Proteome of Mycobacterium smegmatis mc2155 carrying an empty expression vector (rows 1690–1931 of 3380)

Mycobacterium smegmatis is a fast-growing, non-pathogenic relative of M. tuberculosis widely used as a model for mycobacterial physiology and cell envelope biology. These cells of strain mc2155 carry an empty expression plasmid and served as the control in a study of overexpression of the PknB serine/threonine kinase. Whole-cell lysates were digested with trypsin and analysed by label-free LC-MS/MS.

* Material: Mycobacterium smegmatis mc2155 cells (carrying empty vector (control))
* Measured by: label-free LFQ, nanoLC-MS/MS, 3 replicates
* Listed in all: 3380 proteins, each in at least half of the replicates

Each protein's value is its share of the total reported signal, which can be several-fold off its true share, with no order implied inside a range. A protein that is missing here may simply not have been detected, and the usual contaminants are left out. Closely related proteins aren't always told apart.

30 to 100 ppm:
{"Gene": "ackA", "Protein id": "A0QQK1", "Name": "Acetate kinase"}
{"Gene": "acpS", "Protein id": "A0R1H6", "Name": "Holo-[acyl-carrier-protein] synthase"}
{"Gene": "alr", "Protein id": "A0QSR6", "Name": "Alanine racemase"}
{"Gene": "amiC", "Protein id": "I7FBP3", "Name": "Putative amidase amiC"}
{"Gene": "arcA", "Protein id": "I7GE59", "Name": "Arginine deiminase"}
{"Gene": "argR", "Protein id": "I7GAG3", "Name": "Arginine repressor"}
{"Gene": "aroE", "Protein id": "I7G156", "Name": "Shikimate 5-dehydrogenase AroE"}
{"Gene": "bfr", "Protein id": "I7G9Y1", "Name": "Bacterioferritin"}
{"Gene": "devR", "Protein id": "I7FJP1", "Name": "LuxR family two-component response regulator"}
{"Gene": "dgt", "Protein id": "O52199", "Name": "Deoxyguanosinetriphosphate triphosphohydrolase-like protein"}
{"Gene": "echA20", "Protein id": "I7FTS8", "Name": "Enoyl-CoA hydratase/isomerase"}
{"Gene": "fadE21", "Protein id": "I7FN70", "Name": "Acyl-CoA dehydrogenase FadE21"}
{"Gene": "fbiD", "Protein id": "A0QUZ4", "Name": "Phosphoenolpyruvate guanylyltransferase"}
{"Gene": "fhaB", "Protein id": "A0QNG6", "Name": "FHA domain-containing protein FhaB"}
{"Gene": "gabT", "Protein id": "I7GA14", "Name": "4-aminobutyrate aminotransferase"}
{"Gene": "glnD", "Protein id": "I7G879", "Name": "Bifunctional uridylyltransferase/uridylyl-removing enzyme"}
{"Gene": "hisI", "Protein id": "A0QX88", "Name": "Phosphoribosyl-AMP cyclohydrolase"}
{"Gene": "ispE", "Protein id": "A0R3D7", "Name": "4-diphosphocytidyl-2-C-methyl-D-erythritol kinase"}
{"Gene": "lipG", "Protein id": "I7FXZ7", "Name": "Lipase/esterase lipG"}
{"Gene": "ltp3", "Protein id": "I7G9A0", "Name": "Lipid carrier protein or keto acyl-CoA thiolase Ltp3"}
{"Gene": "lysX", "Protein id": "A0QYV1", "Name": "Lysylphosphatidylglycerol biosynthesis bifunctional protein LysX"}
{"Gene": "map", "Protein id": "I7FRI0", "Name": "Methionine aminopeptidase"}
{"Gene": "mce4C", "Protein id": "I7G963", "Name": "MCE-family protein MCE4c"}
{"Gene": "mce4F", "Protein id": "I7GFU8", "Name": "MCE-family protein MCE4f"}
{"Gene": "modC", "Protein id": "I7FA65", "Name": "ABC transporter ATP-binding protein"}
{"Gene": "mpt51", "Protein id": "I7GGE2", "Name": "Secreted MPT51/MPB51 antigen protein fbpD"}
{"Gene": "mraZ", "Protein id": "A0R025", "Name": "Transcriptional regulator MraZ"}
{"Gene": "MSMEG_0069", "Protein id": "A0QNJ9", "Name": "Translation initiation factor IF-2 protein"}
{"Gene": "MSMEG_0221", "Protein id": "A0QNZ8", "Name": "Secreted protein"}
{"Gene": "MSMEG_0235", "Protein id": "A0QP12", "Name": "Probable conserved membrane protein"}
{"Gene": "MSMEG_0304", "Protein id": "A0QP81", "Name": "Acyl-CoA synthase"}
{"Gene": "MSMEG_0779", "Protein id": "A0QQJ6", "Name": "Short-chain dehydrogenase/reductase SDR"}
{"Gene": "MSMEG_1576", "Protein id": "A0QSR7", "Name": "Alpha/beta hydrolase fold"}
{"Gene": "MSMEG_1577", "Protein id": "A0QSR8", "Name": "tRNA threonylcarbamoyladenosine biosynthesis protein TsaE"}
{"Gene": "MSMEG_1578", "Protein id": "A0QSR9", "Name": "Peptidase M22, glycoprotease"}
{"Gene": "MSMEG_1771", "Protein id": "A0QTA5", "Name": "Methylase, putative"}
{"Gene": "MSMEG_2197", "Protein id": "A0QUG2", "Name": "FAD-dependent oxidoreductase 2 FAD binding domain-containing protein"}
{"Gene": "MSMEG_2369", "Protein id": "A0QUX3", "Name": "LppZ protein"}
{"Gene": "MSMEG_2553", "Protein id": "A0QVF2", "Name": "Transcriptional regulator, TetR family protein"}
{"Gene": "MSMEG_2582", "Protein id": "A0QVI1", "Name": "Uncharacterized protein"}
{"Gene": "MSMEG_2612", "Protein id": "A0QVL1", "Name": "Serine aminopeptidase S33 domain-containing protein"}
{"Gene": "MSMEG_2791", "Protein id": "A0QW34", "Name": "Pyridoxamine 5-phosphate oxidase family protein"}
{"Gene": "MSMEG_2929", "Protein id": "A0QWG0", "Name": "Thioesterase family protein"}
{"Gene": "MSMEG_3149", "Protein id": "A0QX26", "Name": "UPF0353 protein MSMEG_3149"}
{"Gene": "MSMEG_3630", "Protein id": "A0QYE5", "Name": "Transcriptional repressor, CopY family protein"}
{"Gene": "MSMEG_3741", "Protein id": "A0QYQ2", "Name": "Segregation and condensation protein B"}
{"Gene": "MSMEG_3799", "Protein id": "A0QYV4", "Name": "Uncharacterized protein"}
{"Gene": "MSMEG_4142", "Protein id": "A0QZT4", "Name": "Transcriptional repressor, TetR family protein, putative"}
{"Gene": "MSMEG_4187", "Protein id": "A0QZX8", "Name": "Cell envelope protein"}
{"Gene": "MSMEG_4470", "Protein id": "A0R0Q5", "Name": "ABC transporter"}
{"Gene": "MSMEG_4570", "Protein id": "A0R101", "Name": "Circularly permuted ATPgrasp domain-containing protein"}
{"Gene": "MSMEG_4685", "Protein id": "A0R1A9", "Name": "Oxidoreductase"}
{"Gene": "MSMEG_4704", "Protein id": "A0R1C7", "Name": "Acyltransferase family protein"}
{"Gene": "MSMEG_4968", "Protein id": "A0R231", "Name": "Two-component system sensor kinase"}
{"Gene": "MSMEG_5043", "Protein id": "A0R2A5", "Name": "LprE protein"}
{"Gene": "MSMEG_5089", "Protein id": "A0R2F1", "Name": "Uncharacterized protein"}
{"Gene": "MSMEG_5576", "Protein id": "A0R3S3", "Name": "D-mannonate oxidoreductase"}
{"Gene": "MSMEG_5694", "Protein id": "A0R439", "Name": "DUF2771 domain-containing protein"}
{"Gene": "MSMEG_5753", "Protein id": "A0R497", "Name": "Serine/threonine specific protein phosphatase"}
{"Gene": "MSMEG_6041", "Protein id": "A0R527", "Name": "Putative acyl-CoA dehydrogenase"}
{"Gene": "MSMEG_6044", "Protein id": "A0R530", "Name": "HTH-type transcriptional regulator MSMEG_6044/MSMEI_5883"}
{"Gene": "MSMEG_6081", "Protein id": "A0R565", "Name": "Uncharacterized protein"}
{"Gene": "MSMEG_6099", "Protein id": "A0R582", "Name": "Probable conserved transmembrane protein rich in alanine"}
{"Gene": "MSMEG_6134", "Protein id": "A0R5B7", "Name": "NADP-dependent fatty aldehyde dehydrogenase"}
{"Gene": "MSMEG_6238", "Protein id": "A0R5L9", "Name": "Putative two-component system sensor kinase"}
{"Gene": "MSMEG_6411", "Protein id": "A0R636", "Name": "Uncharacterized protein"}
{"Gene": "MSMEG_6414", "Protein id": "A0R639", "Name": "Septum formation-related domain-containing protein"}
{"Gene": "MSMEG_6474", "Protein id": "A0R699", "Name": "Nucleoside-diphosphate-sugar epimerase"}
{"Gene": "MSMEG_6577", "Protein id": "A0R6K1", "Name": "Methylmalonyl-CoA carboxyltransferase 12S subunit"}
{"Gene": "MSMEG_6921", "Protein id": "A0R7H8", "Name": "UPF0301 protein MSMEG_6921/MSMEI_6732"}
{"Gene": "MSMEI_0059", "Protein id": "I7G154", "Name": "Secretion protein EspD"}
{"Gene": "MSMEI_0105", "Protein id": "I7FVJ9", "Name": "NAD(P) transhydrogenase subunit beta"}
{"Gene": "MSMEI_0275", "Protein id": "I7G1H9", "Name": "Putative ethyl tert-butyl ether degradation protein EthD"}
{"Gene": "MSMEI_0358", "Protein id": "I7G2Z6", "Name": "DUF1023 domain-containing protein"}
{"Gene": "MSMEI_0491", "Protein id": "I7FWI2", "Name": "Carbohydrate kinase"}
{"Gene": "MSMEI_0522", "Protein id": "I7FDL5", "Name": "Conserved hypothetical membrane protein"}
{"Gene": "MSMEI_0577", "Protein id": "I7FDR6", "Name": "LUD domain-containing protein"}
{"Gene": "MSMEI_0579", "Protein id": "I7F638", "Name": "Fumarate reductase-related protein"}
{"Gene": "MSMEI_0612", "Protein id": "I7FDU9", "Name": "Amidohydrolase 2"}
{"Gene": "MSMEI_0652", "Protein id": "I7FDY6", "Name": "FAD-dependent pyridine nucleotide-disulfide oxidoreductase"}
{"Gene": "MSMEI_0654", "Protein id": "I7F6B2", "Name": "Alcohol dehydrogenase GroES domain protein"}
{"Gene": "MSMEI_0667", "Protein id": "I7FWT1", "Name": "Aldehyde oxidase and xanthine dehydrogenase molybdopterin binding protein"}
{"Gene": "MSMEI_0674", "Protein id": "I7G3S5", "Name": "LuxR family transcriptional regulator"}
{"Gene": "MSMEI_0748", "Protein id": "I7FEA0", "Name": "Na+/H+ antiporter"}
{"Gene": "MSMEI_0779", "Protein id": "I7G415", "Name": "ABC transporter ATP-binding protein"}
{"Gene": "MSMEI_0800", "Protein id": "I7F6Q4", "Name": "Amidase, hydantoinase/carbamoylase"}
{"Gene": "MSMEI_0846", "Protein id": "I7G2K2", "Name": "HAD-superfamily hydrolase, subfamily IIA"}
{"Gene": "MSMEI_0861", "Protein id": "I7G2L4", "Name": "Pyridoxamine 5-phosphate oxidase-related, FMN-binding protein"}
{"Gene": "MSMEI_0896", "Protein id": "I7G2Q6", "Name": "Transcriptional regulator, XRE family"}
{"Gene": "MSMEI_0923", "Protein id": "I7FEX6", "Name": "Phospholipid/glycerol acyltransferase"}
{"Gene": "MSMEI_0950", "Protein id": "I7F790", "Name": "Uncharacterized protein"}
{"Gene": "MSMEI_0957", "Protein id": "I7FXE1", "Name": "Two-component system response regulator"}
{"Gene": "MSMEI_1013", "Protein id": "I7FF50", "Name": "Intersectin-EH binding protein Ibp1"}
{"Gene": "MSMEI_1122", "Protein id": "I7F7P9", "Name": "L-carnitine dehydratase/bile acid-inducible protein F"}
{"Gene": "MSMEI_1298", "Protein id": "I7G5A9", "Name": "Flavohemoprotein (Hemoglobin-like protein) (Flavohemoglobin) (Nitric oxide dioxygenase) (NO oxygenase) (NOD)"}
{"Gene": "MSMEI_1397", "Protein id": "I7F8I7", "Name": "SnoaL-like domain-containing protein"}
{"Gene": "MSMEI_1456", "Protein id": "I7G5R6", "Name": "MarR-transcriptional regulator"}
{"Gene": "MSMEI_1478", "Protein id": "I7G464", "Name": "Luciferase-like domain-containing protein"}
{"Gene": "MSMEI_1528", "Protein id": "I7G4A8", "Name": "Transcriptional regulatory protein (Possibly TetR-family)"}
{"Gene": "MSMEI_1529", "Protein id": "I7FYF1", "Name": "Putative luciferase-like oxidoreductase"}
{"Gene": "MSMEI_1554", "Protein id": "I7FYG3", "Name": "Enoyl-CoA hydratase/isomerase"}
{"Gene": "MSMEI_1624", "Protein id": "I7G4I6", "Name": "AsnC-family transcriptional regulator"}
{"Gene": "MSMEI_1702", "Protein id": "I7G6B2", "Name": "Oxidoreductase FAD-binding region"}
{"Gene": "MSMEI_1709", "Protein id": "I7G4S7", "Name": "Luciferase-like protein"}
{"Gene": "MSMEI_1763", "Protein id": "I7F9I1", "Name": "Fe-S metabolism associated SufE"}
{"Gene": "MSMEI_1830", "Protein id": "I7FYZ0", "Name": "Uncharacterized protein"}
{"Gene": "MSMEI_1842", "Protein id": "I7G6N6", "Name": "Diacylglycerol O-acyltransferase"}
{"Gene": "MSMEI_1902", "Protein id": "I7G6X4", "Name": "Membrane protein"}
{"Gene": "MSMEI_1914", "Protein id": "I7G5E2", "Name": "Endopeptidase La"}
{"Gene": "MSMEI_1973", "Protein id": "I7G719", "Name": "Short-chain dehydrogenase/reductase SDR"}
{"Gene": "MSMEI_1995", "Protein id": "I7G5K2", "Name": "Uncharacterized protein"}
{"Gene": "MSMEI_2027", "Protein id": "I7FI89", "Name": "Hydroxymethylglutaryl-CoA lyase"}
{"Gene": "MSMEI_2066", "Protein id": "I7FZE4", "Name": "Uncharacterized protein"}
{"Gene": "MSMEI_2111", "Protein id": "I7G5V1", "Name": "GntR family regulatory protein"}
{"Gene": "MSMEI_2155", "Protein id": "I7FAN5", "Name": "Acetyl-CoA acetyltransferase"}
{"Gene": "MSMEI_2218", "Protein id": "I7FIS4", "Name": "Hydrogenase expression/formation protein HypD"}
{"Gene": "MSMEI_2223", "Protein id": "I7FIT1", "Name": "Thiamine pyrophosphate-requiring enzyme"}
{"Gene": "MSMEI_2303", "Protein id": "I7FJ13", "Name": "Amino acid-binding ACT"}
{"Gene": "MSMEI_2317", "Protein id": "I7FZV9", "Name": "Putative alanine rich dehydrogenase"}
{"Gene": "MSMEI_2428", "Protein id": "I7G6Q4", "Name": "Succinate-semialdehyde dehydrogenase (NAD(P)+)"}
{"Gene": "MSMEI_2437", "Protein id": "I7FBM2", "Name": "Amidase"}
{"Gene": "MSMEI_2439", "Protein id": "I7G066", "Name": "Uncharacterized protein"}
{"Gene": "MSMEI_2543", "Protein id": "I7G6Y9", "Name": "Transcriptional regulator, GntR family"}
{"Gene": "MSMEI_2552", "Protein id": "I7FBW4", "Name": "GCN5-related N-acetyltransferase"}
{"Gene": "MSMEI_2622", "Protein id": "I7FC25", "Name": "Short-chain dehydrogenase/reductase SDR"}
{"Gene": "MSMEI_2718", "Protein id": "I7G7F4", "Name": "Bifunctional enzyme riboflavin biosynthesis protein ribD: diaminohydroxyphosphoribosylaminopyrimidine deaminase + 5-amino-6-(5-phosphoribosylamino)uracil reductase"}
{"Gene": "MSMEI_2720", "Protein id": "I7FKA4", "Name": "GCN5-related N-acetyltransferase"}
{"Gene": "MSMEI_2846", "Protein id": "I7FCR5", "Name": "Ketopantoate reductase ApbA/PanE-like protein"}
{"Gene": "MSMEI_2868", "Protein id": "I7G0X9", "Name": "Glyoxalase/bleomycin resistance protein/dioxygenase"}
{"Gene": "MSMEI_3105", "Protein id": "I7GAN8", "Name": "Acyltransferase"}
{"Gene": "MSMEI_3132", "Protein id": "I7G8S6", "Name": "Restriction endonuclease"}
{"Gene": "MSMEI_3166", "Protein id": "I7GAT9", "Name": "Branched chain amino acid transport permease"}
{"Gene": "MSMEI_3185", "Protein id": "I7FLP0", "Name": "ABC transporter related protein"}
{"Gene": "MSMEI_3193", "Protein id": "I7G8Z3", "Name": "DUF385 domain-containing protein"}
{"Gene": "MSMEI_3202", "Protein id": "I7FDS9", "Name": "Alpha/beta hydrolase fold protein"}
{"Gene": "MSMEI_3296", "Protein id": "I7GB43", "Name": "Beta-lactamase-like protein"}
{"Gene": "MSMEI_3298", "Protein id": "I7G9B0", "Name": "Short-chain dehydrogenase/reductase SDR"}
{"Gene": "MSMEI_3386", "Protein id": "I7GBC8", "Name": "AMP-dependent synthetase and ligase"}
{"Gene": "MSMEI_3395", "Protein id": "I7FMF1", "Name": "Peptidase M48, Ste24p"}
{"Gene": "MSMEI_3396", "Protein id": "I7GBF9", "Name": "Cell wall-associated hydrolases (Invasion-associated proteins)"}
{"Gene": "MSMEI_3402", "Protein id": "I7FEI9", "Name": "Putative MOSC domain protein"}
{"Gene": "MSMEI_3426", "Protein id": "I7GBI6", "Name": "Pyridoxal-dependent decarboxylase"}
{"Gene": "MSMEI_3520", "Protein id": "I7FMQ2", "Name": "Short-chain dehydrogenase/reductase SDR"}
{"Gene": "MSMEI_3819", "Protein id": "I7G3W4", "Name": "Thioesterase"}
{"Gene": "MSMEI_3867", "Protein id": "I7FFX7", "Name": "GntR family transcriptional regulator"}
{"Gene": "MSMEI_3887", "Protein id": "I7FFZ8", "Name": "Transcriptional regulator, GntR family"}
{"Gene": "MSMEI_3948", "Protein id": "I7GB79", "Name": "Amidohydrolase-related domain-containing protein"}
{"Gene": "MSMEI_3984", "Protein id": "I7G4C5", "Name": "Putative monooxygenase"}
{"Gene": "MSMEI_3985", "Protein id": "I7FP17", "Name": "Acyl-CoA dehydrogenase"}
{"Gene": "MSMEI_4015", "Protein id": "I7FP41", "Name": "1,4-Dihydroxy-2-naphthoate synthase"}
{"Gene": "MSMEI_4019", "Protein id": "I7G4E9", "Name": "Isovaleryl-CoA dehydrogenase"}
{"Gene": "MSMEI_4088", "Protein id": "I7GBJ3", "Name": "PAC2 family protein"}
{"Gene": "MSMEI_4122", "Protein id": "I7GD31", "Name": "Alanine racemase domain protein"}
{"Gene": "MSMEI_4170", "Protein id": "I7G4R8", "Name": "Putative conserved membrane protein"}
{"Gene": "MSMEI_4183", "Protein id": "I7FGV5", "Name": "NAD dependent epimerase/dehydratase"}
{"Gene": "MSMEI_4206", "Protein id": "I7FPL7", "Name": "UPF0135 protein"}
{"Gene": "MSMEI_4250", "Protein id": "I7GBY5", "Name": "Short-chain dehydrogenase/reductase SDR"}
{"Gene": "MSMEI_4375", "Protein id": "I7GDJ7", "Name": "ArsR family transcriptional regulator"}
{"Gene": "MSMEI_4378", "Protein id": "I7G5A8", "Name": "Uncharacterized protein"}
{"Gene": "MSMEI_4412", "Protein id": "I7GCG1", "Name": "Isochorismate synthase/isochorismate-pyruvate lyase mbtI"}
{"Gene": "MSMEI_4448", "Protein id": "I7G5I9", "Name": "Putative ABC transporter periplasmic solute-binding protein"}
{"Gene": "MSMEI_4460", "Protein id": "I7GDR7", "Name": "DNA polymerase III, delta"}
{"Gene": "MSMEI_4545", "Protein id": "I7GDW7", "Name": "Thiamine pyrophosphate-requiring enzyme, putative acetolactate synthase"}
{"Gene": "MSMEI_4708", "Protein id": "I7G649", "Name": "Acyl-CoA dehydrogenase domain protein"}
{"Gene": "MSMEI_4836", "Protein id": "I7FIU0", "Name": "Monooxygenase FAD-binding protein"}
{"Gene": "MSMEI_4877", "Protein id": "I7GDA7", "Name": "DNA repair exonuclease SbcD"}
{"Gene": "MSMEI_4901", "Protein id": "I7FJ10", "Name": "Deazaflavin-dependent nitroreductase family protein"}
{"Gene": "MSMEI_4996", "Protein id": "I7FJD8", "Name": "Putative 2,4-dienoyl-CoA reductase NADPH"}
{"Gene": "MSMEI_5011", "Protein id": "I7FJF2", "Name": "LacI-family transcriptional regulator"}
{"Gene": "MSMEI_5031", "Protein id": "I7FJH2", "Name": "Zinc-type alcohol dehydrogenase-like protein"}
{"Gene": "MSMEI_5065", "Protein id": "I7GEX9", "Name": "GntR family transcriptional regulator"}
{"Gene": "MSMEI_5095", "Protein id": "I7GEZ9", "Name": "NAD-dependent epimerase/dehydratase"}
{"Gene": "MSMEI_5096", "Protein id": "I7FJN2", "Name": "Short-chain dehydrogenase/reductase SDR"}
{"Gene": "MSMEI_5100", "Protein id": "I7GF03", "Name": "DUF4245 domain-containing protein"}
{"Gene": "MSMEI_5203", "Protein id": "I7G7E2", "Name": "Mycothiol-dependent maleylpyruvate isomerase metal-binding domain-containing protein"}
{"Gene": "MSMEI_5206", "Protein id": "I7FJZ5", "Name": "N-acetyltransferase domain-containing protein"}
{"Gene": "MSMEI_5275", "Protein id": "I7FS97", "Name": "TetR-family transcriptional regulator"}
{"Gene": "MSMEI_5304", "Protein id": "I7GE63", "Name": "Choloylglycine hydrolase"}
{"Gene": "MSMEI_5395", "Protein id": "I7GED3", "Name": "Precorrin-6A synthase deacetylating"}
{"Gene": "MSMEI_5516", "Protein id": "I7GEL4", "Name": "DUF2630 domain-containing protein"}
{"Gene": "MSMEI_5535", "Protein id": "I7FL03", "Name": "DUF3071 domain-containing protein"}
{"Gene": "MSMEI_5680", "Protein id": "I7FLD6", "Name": "TetR family transcriptional regulator"}
{"Gene": "MSMEI_5690", "Protein id": "I7FLE5", "Name": "RelA/SpoT domain protein"}
{"Gene": "MSMEI_5737", "Protein id": "I7GF25", "Name": "MCE-family protein MCE4d"}
{"Gene": "MSMEI_5760", "Protein id": "I7GFV7", "Name": "Coenzyme F420-dependent oxidoreductase"}
{"Gene": "MSMEI_5911", "Protein id": "I7GG14", "Name": "Conserved hypothetical Zn-dependent hydrolase"}
{"Gene": "MSMEI_5953", "Protein id": "I7GFF7", "Name": "Hydrolase"}
{"Gene": "MSMEI_6025", "Protein id": "I7GA89", "Name": "NUDIX hydrolase"}
{"Gene": "MSMEI_6031", "Protein id": "I7FUB6", "Name": "Putative endoribonuclease L-PSP family"}
{"Gene": "MSMEI_6042", "Protein id": "I7GG76", "Name": "Cysteine synthase/cystathionine beta-synthase"}
{"Gene": "MSMEI_6046", "Protein id": "I7GAA8", "Name": "Polyketide cyclase / dehydrase and lipid transport"}
{"Gene": "MSMEI_6047", "Protein id": "I7FUC6", "Name": "Acyl-CoA thioesterase"}
{"Gene": "MSMEI_6049", "Protein id": "I7FMF2", "Name": "Phosphodiesterase"}
{"Gene": "MSMEI_6076", "Protein id": "I7GAD2", "Name": "Response regulator, two-component system"}
{"Gene": "MSMEI_6082", "Protein id": "I7FUF6", "Name": "Response regulator receiver domain protein"}
{"Gene": "MSMEI_6112", "Protein id": "I7FUH8", "Name": "UDP-N-acetylmuramyl tripeptide synthase"}
{"Gene": "MSMEI_6132", "Protein id": "I7GAI2", "Name": "Aldehyde Dehydrogenase"}
{"Gene": "MSMEI_6172", "Protein id": "I7GFN5", "Name": "Phosphoglycerate mutase"}
{"Gene": "MSMEI_6363", "Protein id": "I7GGJ0", "Name": "Short-chain dehydrogenase/reductase SDR"}
{"Gene": "MSMEI_6381", "Protein id": "I7GB26", "Name": "Short-chain dehydrogenase/reductase SDR"}
{"Gene": "MSMEI_6425", "Protein id": "I7GFZ2", "Name": "Putative luciferase-like oxidoreductase"}
{"Gene": "MSMEI_6449", "Protein id": "I7FNP3", "Name": "Nitroreductase"}
{"Gene": "MSMEI_6461", "Protein id": "I7GBB8", "Name": "Transcriptional regulator, GntR family"}
{"Gene": "MSMEI_6543", "Protein id": "I7GGN1", "Name": "ABC transporter, permease protein"}
{"Gene": "MSMEI_6568", "Protein id": "I7GGN6", "Name": "EvbL"}
{"Gene": "MSMEI_6571", "Protein id": "I7GBK4", "Name": "Short-chain dehydrogenase/reductase SDR"}
{"Gene": "MSMEI_6620", "Protein id": "I7GG59", "Name": "ABC transporter related protein"}
{"Gene": "MSMEI_6624", "Protein id": "I7FP39", "Name": "Excinuclease ABC"}
{"Gene": "MSMEI_6698", "Protein id": "I7GGR6", "Name": "Extracellular ligand-binding receptor"}
{"Gene": "MSMEI_6719", "Protein id": "I7FPD4", "Name": "Transcriptional regulator, PadR family"}
{"Gene": "MSMEI_6737", "Protein id": "I7FW08", "Name": "MutT/NUDIX family protein"}
{"Gene": "mtnN", "Protein id": "I7FH72", "Name": "5-methylthioadenosine/S-adenosylhomocysteine nucleosidase"}
{"Gene": "mtrB", "Protein id": "A0QTK3", "Name": "Sensor histidine kinase MtrB"}
{"Gene": "murB", "Protein id": "A0QQZ3", "Name": "UDP-N-acetylenolpyruvoylglucosamine reductase"}
{"Gene": "murI", "Protein id": "A0R1X0", "Name": "Glutamate racemase"}
{"Gene": "nadB", "Protein id": "I7G1F0", "Name": "L-aspartate oxidase"}
{"Gene": "nnrE", "Protein id": "I7FGM9", "Name": "Multifunctional fusion protein"}
{"Gene": "nrdR", "Protein id": "A0QVY8", "Name": "Transcriptional repressor NrdR"}
{"Gene": "octT", "Protein id": "A0R109", "Name": "Diglucosylglycerate octanoyltransferase"}
{"Gene": "panB", "Protein id": "I7GD82", "Name": "3-methyl-2-oxobutanoate hydroxymethyltransferase"}
{"Gene": "pbpA", "Protein id": "A0QNG3", "Name": "Peptidoglycan D,D-transpeptidase PbpA"}
{"Gene": "pccB-1", "Protein id": "I7FW38", "Name": "Acetyl-/propionyl-CoA carboxylase beta subunit accD2"}
{"Gene": "phoH2", "Protein id": "A0R2V5", "Name": "Protein PhoH2"}
{"Gene": "pimA", "Protein id": "A0QWG6", "Name": "Phosphatidyl-myo-inositol mannosyltransferase"}
{"Gene": "pknG", "Protein id": "A0QQK3", "Name": "Serine/threonine-protein kinase PknG"}
{"Gene": "purN", "Protein id": "A0R3L5", "Name": "Phosphoribosylglycinamide formyltransferase"}
{"Gene": "rfbE", "Protein id": "I7GGD1", "Name": "O-antigen/lipopolysaccharide ABC transporter ATP-binding protein RfbE"}
{"Gene": "rimI", "Protein id": "I7G5Y6", "Name": "Ribosomal-protein-alanine acetyltransferase RimI"}
{"Gene": "rmlA", "Protein id": "A0QPF9", "Name": "Glucose-1-phosphate thymidylyltransferase"}
{"Gene": "rmlC", "Protein id": "A0QSK5", "Name": "dTDP-4-dehydrorhamnose 3,5-epimerase"}
{"Gene": "rnz", "Protein id": "I7GDR4", "Name": "Ribonuclease Z"}
{"Gene": "ruvA", "Protein id": "A0QWH5", "Name": "Holliday junction branch migration complex subunit RuvA"}
{"Gene": "ruvB", "Protein id": "A0QWH6", "Name": "Holliday junction branch migration complex subunit RuvB"}
{"Gene": "saeC", "Protein id": "A0QNH6", "Name": "Putative ESX-1 scaffolding and assembly protein SaeC"}
{"Gene": "sap", "Protein id": "Q3L889", "Name": "Sigma associated protein"}
{"Gene": "sdhC", "Protein id": "A0QT10", "Name": "Succinate dehydrogenase, cytochrome b556 subunit"}
{"Gene": "thyX", "Protein id": "A0QVT0", "Name": "Flavin-dependent thymidylate synthase"}
{"Gene": "tsaD", "Protein id": "A0QSS1", "Name": "tRNA N6-adenosine threonylcarbamoyltransferase"}
{"Gene": "whiB7", "Protein id": "A0QTT1", "Name": "Transcriptional regulator WhiB7"}
{"Gene": "xthA", "Protein id": "I7F6R7", "Name": "Exodeoxyribonuclease III protein XthA"}
{"Gene": "ybeY", "Protein id": "A0R0T0", "Name": "Endoribonuclease YbeY"}
{"Gene": "ydiU", "Protein id": "A0QV47", "Name": "Protein nucleotidyltransferase YdiU"}